Akkermansia muciniphila extracellular vesicles compared with vesicle-free culture supernatant [1-201 of 805]

Akkermansia muciniphila is a mucin-degrading commensal bacterium of the human gut. Its culture medium was split into extracellular vesicles and the vesicle-free supernatant left behind, and the protein content of the two fractions was compared. The study focused on how bacterial proteins such as a secreted threonyl-tRNA synthetase are released.

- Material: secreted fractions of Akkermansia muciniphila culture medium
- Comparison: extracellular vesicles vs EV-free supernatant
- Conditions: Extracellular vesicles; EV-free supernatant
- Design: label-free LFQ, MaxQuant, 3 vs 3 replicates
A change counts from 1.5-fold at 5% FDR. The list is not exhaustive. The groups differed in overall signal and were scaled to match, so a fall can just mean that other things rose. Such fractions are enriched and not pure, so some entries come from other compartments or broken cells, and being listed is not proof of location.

Of 1077 proteins compared, 425 were higher and 380 lower in “Extracellular vesicles” than in “EV-free supernatant”.

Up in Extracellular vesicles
Amuc_1497 (Phage major capsid protein) [B2UL46]: 3800x, 3/3 agree; Amuc_1338 (Phage major capsid protein) [B2UKN9]: 150x, 3/3 agree; Amuc_2079 (Protein-tyrosine-phosphatase) [B2UPB7]: 96x, 3/3 agree; Amuc_0867 (Peptidase M42 family protein) [B2UQG5]: 88x, 3/3 agree; ffh (Signal recognition particle protein) [B2UPS9]: 79x, 3/3 agree; Amuc_1310 (17 kDa surface antigen) [B2URP9]: 70x, 3/3 agree; Amuc_1011 (DUF2589 domain-containing protein) [B2UQV2]: 49x, 3/3 agree; Amuc_2041 (Efflux transporter, RND family, MFP subunit) [B2UP80]: 47x, 3/3 agree; Amuc_1569 (Uncharacterized protein) [B2ULK3]: 41x, 3/3 agree; Amuc_0478 (PPK2 domain-containing protein) [B2UNU6]: 38x, 3/3 agree.
Amuc_0242 (Pseudouridine synthase) [B2UMD6]: 38x, 3/3 agree; Amuc_1581 (Glycosyl transferase family 2) [B2ULL4]: 37x, 3/3 agree; Amuc_2087 (Alpha-1,2-fucosyltransferase) [B2UPL8]: 34x, 3/3 agree; Amuc_0593 (Phospholipid/glycerol acyltransferase) [B2UPF3]: 32x, 3/3 agree; Amuc_0366 (Transcriptional regulator, NifA subfamily, Fis Family) [B2UMZ9]: 32x, 3/3 agree; Amuc_0537 (Peptidase M42 family protein) [B2UP05]: 28x, 3/3 agree; Amuc_1656 (Uncharacterized protein) [B2UM31]: 27x, 3/3 agree; Amuc_0128 (DNA topoisomerase (ATP-hydrolyzing)) [B2ULS8]: 24x, 3/3 agree; Amuc_0541 (Ribonuclease, Rne/Rng family) [B2UP09]: 23x, 3/3 agree; rho (Transcription termination factor Rho) [B2UQ10]: 23x, 3/3 agree.
Amuc_1500 (Polysaccharide deacetylase) [B2UL49]: 22x, 3/3 agree; Amuc_1571 (Peptidase M22 glycoprotease) [B2ULK5]: 22x, 3/3 agree; Amuc_0753 (Glycosyl transferase family 8) [B2UQ54]: 21x, 3/3 agree; Amuc_1747 (Cytidyltransferase-related domain protein) [B2UMK9]: 21x, 3/3 agree; Amuc_0356 (Lipoprotein) [B2UMY9]: 19x, 3/3 agree; Amuc_0444 (Serine-type D-Ala-D-Ala carboxypeptidase) [B2UNH0]: 18x, 3/3 agree; Amuc_0394 (Prepilin-type N-terminal cleavage/methylation domain-containing protein) [B2UNC1]: 18x, 3/3 agree; Amuc_1283 (Outer membrane autotransporter barrel domain protein) [B2URM3]: 18x, 3/3 agree; Amuc_0425 (Signal recognition particle-docking protein FtsY) [B2UNF1]: 18x, 3/3 agree; Amuc_1034 (Thioredoxin-like_fold domain-containing protein) [B2UQX5]: 17x, 3/3 agree.
Amuc_0811 (DNA polymerase III, delta subunit) [B2UQA9]: 17x, 3/3 agree; rnr (Ribonuclease R) [B2UQL2]: 17x, 3/3 agree; Amuc_1377 (DNA helicase) [B2UKS8]: 16x, 3/3 agree; Amuc_0495 (Uncharacterized protein) [B2UNW3]: 16x, 3/3 agree; Amuc_2089 (Glycosyl transferase group 1) [B2UPM0]: 16x, 3/3 agree; Amuc_1594 (NCAIR mutase (PurE)-related protein-like protein) [B2ULM7]: 16x, 3/3 agree; proB (Glutamate 5-kinase) [B2UNZ7]: 15x, 3/3 agree; Amuc_0403 (ABC transporter related) [B2UNC9]: 14x, 3/3 agree; Amuc_2066 (Aldehyde Dehydrogenase) [B2UPA5]: 14x, 3/3 agree; Amuc_1117 (Biotin and thiamin synthesis associated) [B2UR58]: 14x, 3/3 agree.
Amuc_1480 (Peptidase S11 D-alanyl-D-alanine carboxypeptidase 1) [B2UL29]: 14x, 3/3 agree; Amuc_1414 (Polysaccharide export protein) [B2UKW4]: 14x, 3/3 agree; ruvC (Crossover junction endodeoxyribonuclease RuvC) [B2UP63]: 14x, 3/3 agree; Amuc_0355 (Secreted protein) [B2UMY8]: 14x, 3/3 agree; Amuc_0341 (Lipoprotein) [B2UMX4]: 14x, 2/2 agree; rpsT (Small ribosomal subunit protein bS20) [B2UM23]: 13x, 3/3 agree; Amuc_1720 (AMP-dependent synthetase and ligase) [B2UMI2]: 13x, 3/3 agree; tsaD (tRNA N6-adenosine threonylcarbamoyltransferase) [B2UQZ0]: 13x, 3/3 agree; hflX (GTPase HflX) [B2UPE7]: 13x, 3/3 agree; Amuc_1144 (Uncharacterized protein) [B2UR85]: 13x, 3/3 agree.
Amuc_0687 (Outer membrane autotransporter barrel domain protein) [B2UPY9]: 12x, 3/3 agree; Amuc_0127 (Transposase IS3/IS911 family protein) [B2ULS7]: 12x, 3/3 agree; Amuc_0441 (Nucleoside-diphosphate sugar epimerase) [B2UNG7]: 12x, 3/3 agree; clpX (ATP-dependent Clp protease ATP-binding subunit ClpX) [B2UQZ1]: 11x, 3/3 agree; sigA (RNA polymerase sigma factor SigA) [B2UM02]: 11x, 3/3 agree; Amuc_0690 (Peptidase_C39_2 domain-containing protein) [B2UPZ2]: 11x, 3/3 agree; coaX (Type III pantothenate kinase) [B2UQS1]: 11x, 3/3 agree.

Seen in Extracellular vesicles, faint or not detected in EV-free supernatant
Amuc_0284 (Uncharacterized protein) [B2UMS0]: 3/3 replicates; Amuc_1412 (Uncharacterized protein) [B2UKW2]: 3/3 replicates; Amuc_2099 (Uncharacterized protein) [B2UPN0]: 3/3 replicates; Amuc_1595 (ExsB family protein) [B2ULM8]: 3/3 replicates; Amuc_1622 (Lipoprotein) [B2ULZ8]: 3/3 replicates; Amuc_2075 (Uncharacterized protein) [B2UPB3]: 3/3 replicates; Amuc_1743 (Uncharacterized protein) [B2UMK5]: 3/3 replicates; Amuc_0464 (Uncharacterized protein) [B2UNJ0]: 3/3 replicates; Amuc_1149 (Uncharacterized protein) [B2UR90]: 3/3 replicates; Amuc_1825 (Hemolysin A) [B2UN32]: 3/3 replicates; Amuc_1217 (Lipoprotein) [B2URF7]: 3/3 replicates; Amuc_0204 (Sodium ion-translocating decarboxylase, beta subunit) [B2UM99]: 3/3 replicates; Amuc_1114 (Outer membrane autotransporter barrel domain protein) [B2UR55]: 3/3 replicates; Amuc_1136 (Uncharacterized protein) [B2UR77]: 3/3 replicates; Amuc_0388 (Uncharacterized protein) [B2UNB5]: 3/3 replicates; Amuc_1891 (Uncharacterized protein) [B2UN94]: 3/3 replicates.
Amuc_1892 (Glycosyl transferase family 2) [B2UN95]: 3/3 replicates; Amuc_1687 (OMP_b-brl domain-containing protein) [B2UM61]: 3/3 replicates; Amuc_2082 (Glycosyl transferase group 1) [B2UPC0]: 3/3 replicates; Amuc_0610 (Tetratricopeptide TPR_2 repeat protein) [B2UPH0]: 3/3 replicates; Amuc_1901 (Metallophosphoesterase) [B2UNJ9]: 3/3 replicates; tatA (Sec-independent protein translocase protein TatA) [B2UMD4]: 3/3 replicates; Amuc_1491 (Glutamyl-tRNA synthetase class Ic) [B2UL40]: 3/3 replicates; Amuc_0134 (Peptidase M28) [B2ULT4]: 3/3 replicates; Amuc_1568 (Uncharacterized protein) [B2ULK2]: 3/3 replicates; Amuc_0862 (Anaerobic ribonucleoside-triphosphate reductase) [B2UQG0]: 3/3 replicates; Amuc_0460 (Uncharacterized protein) [B2UNI6]: 3/3 replicates; aat (Leucyl/phenylalanyl-tRNA--protein transferase) [B2UNS0]: 3/3 replicates; Amuc_0734 (Uncharacterized protein) [B2UQ35]: 3/3 replicates; Amuc_1593 (Fibronectin type-III domain-containing protein) [B2ULM6]: 3/3 replicates; Amuc_0278 (NUDIX hydrolase) [B2UMR4]: 3/3 replicates; Amuc_2060 (Bacteriophage head to tail connecting protein) [B2UP99]: 3/3 replicates.
Amuc_0336 (TonB-dependent receptor) [B2UMW9]: 3/3 replicates; Amuc_1434 (DUF6268 domain-containing protein) [B2UKY3]: 3/3 replicates; Amuc_0888 (Transcriptional regulator, MerR family) [B2UQI6]: 3/3 replicates; Amuc_0387 (Uncharacterized protein) [B2UNB4]: 3/3 replicates; Amuc_1129 (Uncharacterized protein) [B2UR70]: 3/3 replicates; Amuc_1717 (TPR_REGION domain-containing protein) [B2UMH9]: 3/3 replicates; Amuc_1273 (Uncharacterized protein) [B2URL3]: 3/3 replicates; mutL (DNA mismatch repair protein MutL) [B2ULE2]: 3/3 replicates; Amuc_1067 (Transcriptional regulator, ArsR family) [B2UR08]: 3/3 replicates; Amuc_2043 (RND efflux system, outer membrane lipoprotein, NodT family) [B2UP82]: 3/3 replicates; Amuc_0584 (Outer membrane autotransporter barrel domain protein) [B2UPE4]: 3/3 replicates; Amuc_0509 (ATP synthase F(1) sector subunit delta) [B2UNX7]: 3/3 replicates; Amuc_0365 (Squalene/phytoene synthase) [B2UMZ8]: 3/3 replicates; Amuc_1905 (Site-specific DNA-methyltransferase (Adenine-specific)) [B2UNK3]: 3/3 replicates; Amuc_1742 (Methyltransferase type 11) [B2UMK4]: 3/3 replicates; Amuc_0828 (Two component transcriptional regulator, winged helix family) [B2UQC6]: 3/3 replicates.
Amuc_0834 (Transcriptional regulator, MarR family with acetyltransferase activity) [B2UQD2]: 3/3 replicates; Amuc_1116 (Type-4 uracil-DNA glycosylase) [B2UR57]: 3/3 replicates; truA (tRNA pseudouridine synthase A) [B2UNB6]: 3/3 replicates; Amuc_0102 (Efflux transporter, RND family, MFP subunit) [B2ULQ3]: 3/3 replicates; Amuc_1231 (DNA repair protein RadC) [B2URH1]: 3/3 replicates; Amuc_0609 (Lipopolysaccharide-assembly) [B2UPG9]: 3/3 replicates; Amuc_0563 (Prepilin-type N-terminal cleavage/methylation domain-containing protein) [B2UPC3]: 3/3 replicates; Amuc_1140 (Glycos_transf_1 domain-containing protein) [B2UR81]: 3/3 replicates; tilS (tRNA(Ile)-lysidine synthase) [B2UKX8]: 3/3 replicates; lipB (Octanoyltransferase) [B2UPW7]: 3/3 replicates.

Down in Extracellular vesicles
Amuc_0904 (Aconitate hydratase) [B2UQK1]: 3000x, 3/3 agree; Amuc_2167 (Oligopeptidase A) [B2UPU6]: 2600x, 3/3 agree; Amuc_2137 (Nitroreductase) [B2UPR8]: 1600x, 3/3 agree; Amuc_0631 (FAD-binding domain protein) [B2UPJ1]: 1500x, 3/3 agree; tdh (L-threonine 3-dehydrogenase) [B2UMC7]: 1100x, 3/3 agree; Amuc_0946 (DJ-1 family protein) [B2UQP3]: 760x, 3/3 agree; Amuc_1829 (Class II aldolase/adducin family protein) [B2UN36]: 730x, 3/3 agree; Amuc_2144 (Fumarate hydratase class I) [B2UPS4]: 650x, 3/3 agree; Amuc_1592 (Superoxide dismutase) [B2ULM5]: 600x, 3/3 agree; Amuc_1440 (Nitroreductase) [B2UKY9]: 560x, 3/3 agree; argC (N-acetyl-gamma-glutamyl-phosphate reductase) [B2UKZ6]: 520x, 2/2 agree; nagB (Glucosamine-6-phosphate deaminase) [B2UN29]: 450x, 3/3 agree; Amuc_1026 (Peptidyl-prolyl cis-trans isomerase) [B2UQW7]: 420x, 2/2 agree; Amuc_1801 (Peptidase S15) [B2UN08]: 400x, 3/3 agree; pckG (Phosphoenolpyruvate carboxykinase) [B2URF0]: 340x, 3/3 agree; Amuc_1767 (Secreted protein) [B2UMM9]: 330x, 3/3 agree; Amuc_0969 (Galactokinase) [B2UQR6]: 290x, 3/3 agree; Amuc_0206 (Succinate CoA transferase) [B2UMA1]: 290x, 3/3 agree; gpmI (2,3-bisphosphoglycerate-independent phosphoglycerate mutase) [B2UMU5]: 280x, 3/3 agree; Amuc_1759 (Peptidase M20) [B2UMM1]: 250x, 3/3 agree; purA (Adenylosuccinate synthetase) [B2UPQ6]: 240x, 3/3 agree; glsA (Glutaminase) [B2UL96]: 240x, 3/3 agree; fucI (L-fucose isomerase) [B2UN39]: 220x, 3/3 agree; arcB (Ornithine carbamoyltransferase) [B2UML6]: 220x, 3/3 agree; Amuc_1880 (Isocitrate dehydrogenase) [B2UN83]: 200x, 3/3 agree; Amuc_1127 (Uncharacterized protein) [B2UR68]: 200x, 3/3 agree.
gcvP (Glycine dehydrogenase (decarboxylating)) [B2UNH4]: 200x, 3/3 agree; ilvE (Branched-chain-amino-acid aminotransferase) [B2UQ25]: 200x, 3/3 agree; Amuc_1498 (Laccase domain-containing protein) [B2UL47]: 170x, 3/3 agree; pgk (Phosphoglycerate kinase) [B2UKW8]: 150x, 3/3 agree; Amuc_1947 (N-acylglucosamine 2-epimerase) [B2UNP4]: 150x, 2/2 agree; Amuc_2152 (YD repeat protein) [B2UPT2]: 140x, 3/3 agree; Amuc_1946 (Dihydrodipicolinate synthetase) [B2UNP3]: 140x, 3/3 agree; Amuc_0155 (Phosphoglucomutase/phosphomannomutase alpha/beta/alpha domain I) [B2ULV5]: 110x, 3/3 agree; grpE (Protein GrpE) [B2UL08]: 100x, 2/2 agree; Amuc_0525 (Cycloartenol synthase-like protein) [B2UNZ3]: 94x, 3/3 agree; Amuc_2046 (Phosphoesterase) [B2UP85]: 92x, 2/2 agree; Amuc_0671 (3-dehydroquinate synthase) [B2UPX3]: 89x, 2/2 agree; Amuc_1025 (Disulfide bond chaperones of the HSP33 family-like protein) [B2UQW6]: 85x, 3/3 agree; pgi (Glucose-6-phosphate isomerase) [B2UNS2]: 80x, 3/3 agree; Amuc_1751 (1,4-alpha-glucan branching enzyme) [B2UML3]: 79x, 3/3 agree; dapF (Diaminopimelate epimerase) [B2ULA2]: 74x, 3/3 agree; Amuc_2150 (Quinolinate synthase) [B2UPT0]: 74x, 3/3 agree; glyA (Serine hydroxymethyltransferase) [B2UM06]: 71x, 3/3 agree; Amuc_1106 (Peptidase M24) [B2UR47]: 70x, 3/3 agree; Amuc_1902 (NIF system FeS cluster assembly NifU N-terminal domain-containing protein) [B2UNK0]: 67x, 3/3 agree; Amuc_1589 (Aminotransferase) [B2ULM2]: 63x, 3/3 agree; pyrC (Dihydroorotase) [B2UP66]: 61x, 2/2 agree; Amuc_1984 (Methylmalonyl-CoA mutase) [B2UNS9]: 57x, 3/3 agree; argH (Argininosuccinate lyase) [B2UQD9]: 55x, 3/3 agree; Amuc_2055 (Rubrerythrin domain-containing protein) [B2UP94]: 54x, 3/3 agree; Amuc_0031 (NTP_transferase domain-containing protein) [B2UL89]: 53x, 3/3 agree.
Amuc_0036 (YD repeat protein) [B2UL94]: 52x, 3/3 agree; Amuc_0988 (TatD-related deoxyribonuclease) [B2UQT2]: 52x, 3/3 agree; Amuc_2116 (Alcohol dehydrogenase zinc-binding domain protein) [B2UPP7]: 51x, 3/3 agree; Amuc_1883 (Beta-lactamase domain protein) [B2UN86]: 50x, 3/3 agree; dnaK (Chaperone protein DnaK) [B2UKV6]: 49x, 3/3 agree.

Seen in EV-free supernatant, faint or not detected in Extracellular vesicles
Amuc_0914 (Cupin 2 conserved barrel domain protein) [B2UQL1]: 3/3 replicates; Amuc_2072 (Rubrerythrin) [B2UPB0]: 3/3 replicates; Amuc_0865 (Rubrerythrin) [B2UQG3]: 3/3 replicates; gcvH (Glycine cleavage system H protein) [B2UNH3]: 3/3 replicates; rpmC (50S ribosomal protein L29) [B2UMT1]: 3/3 replicates; Amuc_0342 (OsmC family protein) [B2UMX5]: 3/3 replicates; Amuc_0987 (Uncharacterized protein) [B2UQT1]: 3/3 replicates; Amuc_1812 (Alpha amylase catalytic region) [B2UN19]: 3/3 replicates; Amuc_0001 (NUDIX hydrolase) [B2UL59]: 3/3 replicates; Amuc_1827 (Pirin domain protein) [B2UN34]: 3/3 replicates; panD (Aspartate 1-decarboxylase) [B2UQ48]: 3/3 replicates; Amuc_0067 (GatB/YqeY domain protein) [B2ULC3]: 3/3 replicates; Amuc_2035 (Peptidase C39-like domain-containing protein) [B2UP74]: 3/3 replicates; Amuc_0536 (Uncharacterized protein) [B2UP04]: 3/3 replicates; Amuc_1312 (Peptidase M16 domain protein) [B2URQ1]: 3/3 replicates; Amuc_1777 (von Willebrand factor type A) [B2UMN9]: 3/3 replicates; Amuc_0504 (DUF5069 domain-containing protein) [B2UNX2]: 3/3 replicates; Amuc_0118 (Uncharacterized protein) [B2ULR9]: 3/3 replicates; Amuc_0667 (3-isopropylmalate dehydratase, small subunit) [B2UPW9]: 3/3 replicates; Amuc_0857 (Response regulator receiver protein) [B2UQF5]: 3/3 replicates; Amuc_0428 (PEP-CTERM protein-sorting domain-containing protein) [B2UNF4]: 3/3 replicates; Amuc_1245 (Mannose-6-phosphate isomerase) [B2URI5]: 3/3 replicates.
Amuc_0230 (Short-chain dehydrogenase/reductase SDR) [B2UMC4]: 3/3 replicates; Amuc_0574 (zf-RING_7 domain-containing protein) [B2UPD4]: 3/3 replicates; Amuc_0483 (t(6)A37 threonylcarbamoyladenosine biosynthesis protein TsaE) [B2UNV1]: 3/3 replicates; Amuc_1425 (Kelch repeat-containing protein) [B2UKX4]: 3/3 replicates; Amuc_0920 (Glycosyl hydrolase family 109 protein 2) [B2UQL7]: 3/3 replicates; Amuc_0066 (Putative ATP/GTP-binding protein) [B2ULC2]: 3/3 replicates; Amuc_1899 (Flavodoxin/nitric oxide synthase) [B2UNJ7]: 3/3 replicates.

Proteins enriched in the vesicles include outer membrane autotransporters, lipoproteins, glycosyltransferases, prepilin-type proteins and signal recognition particle components. Proteins enriched in the supernatant are mostly soluble metabolic enzymes such as aconitate hydratase, phosphoenolpyruvate carboxykinase and superoxide dismutase. The very large enrichment of phage major capsid proteins probably reflects phage particles sedimenting with the vesicles rather than vesicle cargo.